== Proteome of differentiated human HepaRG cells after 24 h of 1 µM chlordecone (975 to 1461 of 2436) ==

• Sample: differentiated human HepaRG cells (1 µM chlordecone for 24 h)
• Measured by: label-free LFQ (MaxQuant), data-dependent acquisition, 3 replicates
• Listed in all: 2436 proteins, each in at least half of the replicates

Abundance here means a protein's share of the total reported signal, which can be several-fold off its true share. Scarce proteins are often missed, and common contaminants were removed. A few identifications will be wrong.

975. PSMD14 [170 ppm]
976. SLC39A14 [170 ppm]
977. CLYBL [170 ppm]
978. ERH [170 ppm]
979. PCYT2 [170 ppm]
980. DDX17 [170 ppm]
981. RTKN [170 ppm]
982. RRAS2 [170 ppm]
983. SRSF1 [170 ppm]
984. CNBP [170 ppm]
985. RBBP7 [170 ppm]
986. TMEM14C [170 ppm]
987. WARS1 [170 ppm]
988. FLOT1 [170 ppm]
989. EIF4G1 [170 ppm]
990. TXNL1 [170 ppm]
991. PRCP [170 ppm]
992. C4B [170 ppm]
993. CBS [170 ppm]
994. GGH [170 ppm]
995. ELOB [170 ppm]
996. AFG3L2 [170 ppm]
997. NAPRT [170 ppm]
998. DDX3X/DDX3Y [170 ppm]
999. BANF1 [170 ppm]
1000. PEG10 [170 ppm]
1001. GNAS [170 ppm]
1002. MAPK1 [170 ppm]
1003. LSM8 [170 ppm]
1004. NSF [170 ppm]
1005. SEPTIN9 [170 ppm]
1006. BLVRA [170 ppm]
1007. RPL22L1 [170 ppm]
1008. CLTA [170 ppm]
1009. MTARC2 [170 ppm]
1010. PSMC4 [170 ppm]
1011. IARS1 [170 ppm]
1012. CAND1 [160 ppm]
1013. ERP44 [160 ppm]
1014. CNPY2 [160 ppm]
1015. DDB1 [160 ppm]
1016. NDUFB9 [160 ppm]
1017. PSMC2 [160 ppm]
1018. SLC25A10 [160 ppm]
1019. COPS2 [160 ppm]
1020. CPT1A [160 ppm]
1021. DGLUCY [160 ppm]
1022. NUCB1 [160 ppm]
1023. PSMD7 [160 ppm]
1024. RANGAP1 [160 ppm]
1025. ACSF2 [160 ppm]
1026. VPS35 [160 ppm]
1027. GET3 [160 ppm]
1028. UQCR10 [160 ppm]
1029. STAT3 [160 ppm]
1030. CSE1L [160 ppm]
1031. ITGA3 [160 ppm]
1032. HMGCS1 [160 ppm]
1033. DARS2 [160 ppm]
1034. EIF3K [160 ppm]
1035. GSPT1 [160 ppm]
1036. CMC1 [160 ppm]
1037. PRKACB [160 ppm]
1038. RALA/RALB [160 ppm]
1039. H2AC14/H2AC12/H2AJ/… [160 ppm]
1040. RDH11 [160 ppm]
1041. TFG [160 ppm]
1042. ZYX [160 ppm]
1043. ARF5 [160 ppm]
1044. AIMP1 [160 ppm]
1045. MESD [160 ppm]
1046. BTF3L4 [160 ppm]
1047. DAD1 [160 ppm]
1048. CAST [160 ppm]
1049. STAT1 [160 ppm]
1050. MYG1 [160 ppm]
1051. EIF5 [160 ppm]
1052. MOGS [160 ppm]
1053. HNMT [160 ppm]
1054. TTLL12 [160 ppm]
1055. MTAP [160 ppm]
1056. SOD1 [160 ppm]
1057. HNRNPH2 [160 ppm]
1058. NDUFS4 [160 ppm]
1059. AARS1 [160 ppm]
1060. PSMD6 [160 ppm]
1061. EDF1 [160 ppm]
1062. FKBP4 [160 ppm]
1063. S100A16 [160 ppm]
1064. GLRX5 [160 ppm]
1065. EIF3A [160 ppm]
1066. PLGRKT [160 ppm]
1067. SYNJ2BP [160 ppm]
1068. SRM [150 ppm]
1069. CYP4F2 [150 ppm]
1070. STRAP [150 ppm]
1071. TARS1 [150 ppm]
1072. MAT2A [150 ppm]
1073. KTN1 [150 ppm]
1074. EIF3F [150 ppm]
1075. PSMC3 [150 ppm]
1076. KARS1 [150 ppm]
1077. BPHL [150 ppm]
1078. PITRM1 [150 ppm]
1079. DDX5 [150 ppm]
1080. GSN [150 ppm]
1081. FDFT1 [150 ppm]
1082. DYNC1I2 [150 ppm]
1083. PFKL [150 ppm]
1084. CTSL [150 ppm]
1085. GALM [150 ppm]
1086. DNAJC11 [150 ppm]
1087. IMPA1 [150 ppm]
1088. AGK [150 ppm]
1089. SEC24C [150 ppm]
1090. PSMC1 [150 ppm]
1091. COQ8A [150 ppm]
1092. TIMM9 [150 ppm]
1093. SNRPC [150 ppm]
1094. TSFM [150 ppm]
1095. S100A9 [150 ppm]
1096. DIABLO [150 ppm]
1097. TSN [150 ppm]
1098. NDUFV2 [150 ppm]
1099. NPEPPS [150 ppm]
1100. IAH1 [150 ppm]
1101. MAPRE1 [150 ppm]
1102. PTGR2 [150 ppm]
1103. CPPED1 [150 ppm]
1104. CHCHD2/CHCHD2P9 [150 ppm]
1105. ILK [150 ppm]
1106. NDUFB8 [150 ppm]
1107. ANXA3 [150 ppm]
1108. CPOX [150 ppm]
1109. CYFIP1 [150 ppm]
1110. DNAJA2 [150 ppm]
1111. XPO1 [150 ppm]
1112. TBRG4 [150 ppm]
1113. ACSM3 [150 ppm]
1114. CTH [150 ppm]
1115. PHGDH [150 ppm]
1116. PACSIN2 [140 ppm]
1117. OPA1 [140 ppm]
1118. S100A8 [140 ppm]
1119. ACAD10 [140 ppm]
1120. CAPRIN1 [140 ppm]
1121. OSBP [140 ppm]
1122. VAPB [140 ppm]
1123. GFPT1 [140 ppm]
1124. PSMD13 [140 ppm]
1125. NDUFA9 [140 ppm]
1126. BOLA2 [140 ppm]
1127. CSNK2B [140 ppm]
1128. PDCD5 [140 ppm]
1129. HDHD5 [140 ppm]
1130. TAF15 [140 ppm]
1131. CTNNA1 [140 ppm]
1132. EIF2S2 [140 ppm]
1133. FAHD2A/FAHD2B [140 ppm]
1134. AHCYL1 [140 ppm]
1135. DHX9 [140 ppm]
1136. NDUFS5 [140 ppm]
1137. EZHIP [140 ppm]
1138. ARL1 [140 ppm]
1139. GMPPB [140 ppm]
1140. NUDT21 [140 ppm]
1141. EIF4E [140 ppm]
1142. COA3 [140 ppm]
1143. DAZAP1 [140 ppm]
1144. AIMP2 [140 ppm]
1145. U2AF1 [140 ppm]
1146. TARDBP [140 ppm]
1147. NDUFB6 [140 ppm]
1148. CRYL1 [140 ppm]
1149. ACADL [140 ppm]
1150. KPNA3 [140 ppm]
1151. PFN2 [140 ppm]
1152. MYO1B [140 ppm]
1153. NDUFA3 [140 ppm]
1154. ESYT1 [140 ppm]
1155. ILF2 [140 ppm]
1156. DIAPH1 [140 ppm]
1157. SNU13 [140 ppm]
1158. APOO [140 ppm]
1159. GDI1 [140 ppm]
1160. APOE [140 ppm]
1161. EHD4 [140 ppm]
1162. AGL [140 ppm]
1163. PSMD12 [140 ppm]
1164. TIMM44 [140 ppm]
1165. SRPRA [140 ppm]
1166. CORO1B [140 ppm]
1167. SERPINH1 [140 ppm]
1168. DECR2 [140 ppm]
1169. LUC7L2 [140 ppm]
1170. RUVBL2 [140 ppm]
1171. USP14 [140 ppm]
1172. HKDC1 [140 ppm]
1173. GMFB [140 ppm]
1174. RO60 [140 ppm]
1175. EIF3H [140 ppm]
1176. TFRC [130 ppm]
1177. FAM98B [130 ppm]
1178. SLC25A22 [130 ppm]
1179. SPCS3 [130 ppm]
1180. SNRPF [130 ppm]
1181. CTNND1 [130 ppm]
1182. ADD3 [130 ppm]
1183. SEC11A [130 ppm]
1184. RSU1 [130 ppm]
1185. CACYBP [130 ppm]
1186. TM9SF3 [130 ppm]
1187. DDI2 [130 ppm]
1188. COX20 [130 ppm]
1189. PECR [130 ppm]
1190. FBXO2 [130 ppm]
1191. PAFAH1B1 [130 ppm]
1192. MICOS10 [130 ppm]
1193. SNX3 [130 ppm]
1194. RAB13 [130 ppm]
1195. TMEM33 [130 ppm]
1196. HSD11B1 [130 ppm]
1197. CNN2 [130 ppm]
1198. USO1 [130 ppm]
1199. RECQL [130 ppm]
1200. DCTN2 [130 ppm]
1201. RFTN1 [130 ppm]
1202. MTCH1 [130 ppm]
1203. KIF5B [130 ppm]
1204. NDRG1 [130 ppm]
1205. MRPS31 [130 ppm]
1206. ERO1A [130 ppm]
1207. TES [130 ppm]
1208. UBA2 [130 ppm]
1209. PLOD2 [130 ppm]
1210. ABCE1 [130 ppm]
1211. MRPS27 [130 ppm]
1212. MAT2B [130 ppm]
1213. SLC39A7 [130 ppm]
1214. ACTL8 [130 ppm]
1215. AP2A1 [130 ppm]
1216. EPS8L2 [130 ppm]
1217. LANCL1 [130 ppm]
1218. NUCKS1 [130 ppm]
1219. CDA [130 ppm]
1220. PSAT1 [130 ppm]
1221. RPE [130 ppm]
1222. MPC1 [130 ppm]
1223. MIX23 [130 ppm]
1224. PGM3 [130 ppm]
1225. NIBAN2 [130 ppm]
1226. TNPO1 [130 ppm]
1227. PRRC1 [130 ppm]
1228. PPP1R7 [130 ppm]
1229. CPSF6 [130 ppm]
1230. NIT1 [130 ppm]
1231. GALNT2 [130 ppm]
1232. TTC38 [130 ppm]
1233. GSS [130 ppm]
1234. PIPOX [130 ppm]
1235. MCTS1 [130 ppm]
1236. ETF1 [130 ppm]
1237. VPS26A [120 ppm]
1238. EIF3L [120 ppm]
1239. TIMM10 [120 ppm]
1240. TRMT10C [120 ppm]
1241. PITPNB [120 ppm]
1242. HDDC3 [120 ppm]
1243. NAP1L4 [120 ppm]
1244. CRK [120 ppm]
1245. PLPBP [120 ppm]
1246. PPP2R2A/PPP2R2D [120 ppm]
1247. DNPEP [120 ppm]
1248. PRXL2A [120 ppm]
1249. CAMK2D [120 ppm]
1250. DYNC1LI1 [120 ppm]
1251. S100A13 [120 ppm]
1252. PRPF19 [120 ppm]
1253. NDUFS6 [120 ppm]
1254. SDSL [120 ppm]
1255. CSNK2A1/CSNK2A3 [120 ppm]
1256. GSTM1 [120 ppm]
1257. BZW1 [120 ppm]
1258. ICAM1 [120 ppm]
1259. MBNL1/MBNL2 [120 ppm]
1260. HCCS [120 ppm]
1261. ADH1C [120 ppm]
1262. PIR [120 ppm]
1263. ARPC1A [120 ppm]
1264. ILF3 [120 ppm]
1265. MYH10 [120 ppm]
1266. CHORDC1 [120 ppm]
1267. HDHD3 [120 ppm]
1268. AHSA1 [120 ppm]
1269. MRPS22 [120 ppm]
1270. LARS1 [120 ppm]
1271. PPP5C [120 ppm]
1272. HSPA4L [120 ppm]
1273. HARS1 [120 ppm]
1274. NDUFB7 [120 ppm]
1275. DHTKD1 [120 ppm]
1276. TSPO [120 ppm]
1277. DUSP3 [120 ppm]
1278. CSDE1 [120 ppm]
1279. FLNA [120 ppm]
1280. PRMT1 [120 ppm]
1281. GCN1 [120 ppm]
1282. MRPS6 [120 ppm]
1283. UBE2K [120 ppm]
1284. PXMP2 [120 ppm]
1285. TIMM8B [120 ppm]
1286. ATP6V1B2 [120 ppm]
1287. ARL3 [120 ppm]
1288. MLYCD [120 ppm]
1289. CZIB [120 ppm]
1290. ACTR1B [120 ppm]
1291. COA6 [110 ppm]
1292. STARD10 [110 ppm]
1293. PRKAR1A [110 ppm]
1294. FUCA1 [110 ppm]
1295. SNRNP70 [110 ppm]
1296. MAIP1 [110 ppm]
1297. PBLD [110 ppm]
1298. PSMD5 [110 ppm]
1299. DNAJB11 [110 ppm]
1300. NUCB2 [110 ppm]
1301. MME [110 ppm]
1302. ISOC1 [110 ppm]
1303. ARG1 [110 ppm]
1304. GRB2 [110 ppm]
1305. GFUS [110 ppm]
1306. EIF3E [110 ppm]
1307. C3 [110 ppm]
1308. ADHFE1 [110 ppm]
1309. PSMB8 [110 ppm]
1310. UBE2M [110 ppm]
1311. L2HGDH [110 ppm]
1312. UGT2B7 [110 ppm]
1313. TPM4 [110 ppm]
1314. GMPR2 [110 ppm]
1315. CD99 [110 ppm]
1316. SEC14L2 [110 ppm]
1317. BUB3 [110 ppm]
1318. ADSL [110 ppm]
1319. TRA2B [110 ppm]
1320. HPRT1 [110 ppm]
1321. DDC [110 ppm]
1322. RRM2B [110 ppm]
1323. MRPL46 [110 ppm]
1324. SRXN1 [110 ppm]
1325. GLRX3 [110 ppm]
1326. CD47 [110 ppm]
1327. CASP1 [110 ppm]
1328. NDUFA2 [110 ppm]
1329. CLNS1A [110 ppm]
1330. EIF3M [110 ppm]
1331. VPS4B [110 ppm]
1332. RER1 [110 ppm]
1333. MFGE8 [110 ppm]
1334. NLN [110 ppm]
1335. USP5 [110 ppm]
1336. PMVK [110 ppm]
1337. ITPA [110 ppm]
1338. ELOC [110 ppm]
1339. RHOG [110 ppm]
1340. AGMAT [110 ppm]
1341. API5 [110 ppm]
1342. TIMM50 [110 ppm]
1343. BPNT1 [110 ppm]
1344. RTN3 [110 ppm]
1345. GSDME [110 ppm]
1346. PALLD [110 ppm]
1347. APOL2 [110 ppm]
1348. FKBP11 [110 ppm]
1349. PLIN3 [110 ppm]
1350. PDAP1 [110 ppm]
1351. TPM1 [110 ppm]
1352. LSS [110 ppm]
1353. ILVBL [110 ppm]
1354. CRYM [110 ppm]
1355. NUDT16 [110 ppm]
1356. AP2S1 [110 ppm]
1357. LIN7C [110 ppm]
1358. TAX1BP3 [110 ppm]
1359. H1-5 [110 ppm]
1360. GNPNAT1 [110 ppm]
1361. TBL2 [100 ppm]
1362. TXNDC12 [100 ppm]
1363. FECH [100 ppm]
1364. ATAD1 [100 ppm]
1365. PNP [100 ppm]
1366. ABCF1 [100 ppm]
1367. GALT [100 ppm]
1368. RAP1A [100 ppm]
1369. A1CF [100 ppm]
1370. AP3B1 [100 ppm]
1371. PPP6C [100 ppm]
1372. TOLLIP [100 ppm]
1373. MRPL21 [100 ppm]
1374. GNS [100 ppm]
1375. CRYAB [100 ppm]
1376. EML2 [100 ppm]
1377. SEL1L [100 ppm]
1378. NME3 [100 ppm]
1379. CCAR2 [100 ppm]
1380. PMPCA [100 ppm]
1381. PDIA5 [100 ppm]
1382. SUSD2 [100 ppm]
1383. CARS2 [100 ppm]
1384. PEF1 [100 ppm]
1385. HACL1 [100 ppm]
1386. GLDC [100 ppm]
1387. UBA5 [99 ppm]
1388. MTX2 [99 ppm]
1389. PSMD8 [99 ppm]
1390. LRPAP1 [99 ppm]
1391. KPNA6/KPNA5 [98 ppm]
1392. AGT [98 ppm]
1393. SRP72 [98 ppm]
1394. SACM1L [98 ppm]
1395. LSM3 [97 ppm]
1396. PTPN11 [97 ppm]
1397. MPDU1 [97 ppm]
1398. MTDH [97 ppm]
1399. TRIM25 [97 ppm]
1400. MRPL3 [97 ppm]
1401. BAG3 [97 ppm]
1402. TXN2 [97 ppm]
1403. EIF2A [96 ppm]
1404. COMMD2 [96 ppm]
1405. BCL2L13 [96 ppm]
1406. DNAJA3 [96 ppm]
1407. YARS1 [96 ppm]
1408. G3BP2 [96 ppm]
1409. CIAPIN1 [95 ppm]
1410. ACAD9 [95 ppm]
1411. SLC35A4 [95 ppm]
1412. PSME3 [95 ppm]
1413. NDUFA11 [95 ppm]
1414. MARCKS [94 ppm]
1415. SYPL1 [94 ppm]
1416. PARVA [94 ppm]
1417. TWF1 [94 ppm]
1418. RAB21 [94 ppm]
1419. STBD1 [94 ppm]
1420. ARL6IP1 [94 ppm]
1421. PRKRA [94 ppm]
1422. SCFD1 [94 ppm]
1423. IPO5 [94 ppm]
1424. SKIC8 [94 ppm]
1425. GMPPA [94 ppm]
1426. DDX19A/DDX19B [94 ppm]
1427. SCPEP1 [93 ppm]
1428. MTX1 [93 ppm]
1429. SUGT1 [92 ppm]
1430. ATP13A1 [92 ppm]
1431. FARSB [92 ppm]
1432. FARSA [92 ppm]
1433. NSFL1C [92 ppm]
1434. ENOPH1 [92 ppm]
1435. AIG1 [92 ppm]
1436. SLC2A1 [91 ppm]
1437. INF2 [91 ppm]
1438. CHMP2A [91 ppm]
1439. MACROD1 [91 ppm]
1440. NUDT9 [91 ppm]
1441. TXNRD2 [91 ppm]
1442. HEBP2 [91 ppm]
1443. IER3IP1 [91 ppm]
1444. MRPS17 [91 ppm]
1445. MRPL44 [91 ppm]
1446. LRP1 [90 ppm]
1447. PSPC1 [90 ppm]
1448. CDK5RAP3 [90 ppm]
1449. TRPM3 [90 ppm]
1450. PTPA [90 ppm]
1451. PPT1 [89 ppm]
1452. AUH [89 ppm]
1453. ERLIN2 [89 ppm]
1454. RBM39 [89 ppm]
1455. ACSL3 [89 ppm]
1456. LPP [89 ppm]
1457. THEM6 [89 ppm]
1458. MVD [89 ppm]
1459. MYLK [89 ppm]
1460. DPM1 [89 ppm]
1461. TWF2 [88 ppm]